Mycolicibacterium smegmatis MSMEG_4516 – 2,3-dihydroxybenzoate-AMP ligase [A0R0V0]

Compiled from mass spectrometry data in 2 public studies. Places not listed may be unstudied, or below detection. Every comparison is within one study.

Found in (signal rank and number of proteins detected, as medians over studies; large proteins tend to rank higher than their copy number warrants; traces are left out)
- cultured cells; rank 1700 of 3600 (1 study)

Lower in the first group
- heat shock 45 °C for 3 h vs 37 °C, wild type, in Mycolicibacterium smegmatis MC2 155 cultures grown in 7H9 medium: 1.6-fold (n=3)
- ΔaltRP deletion vs ΔaltRP complemented with the altRP operon, zinc-limited, in cell lysates of Mycolicibacterium smegmatis mc2155 cultured in Sauton's medium without zinc supplementation: quantified only in complemented (n=5)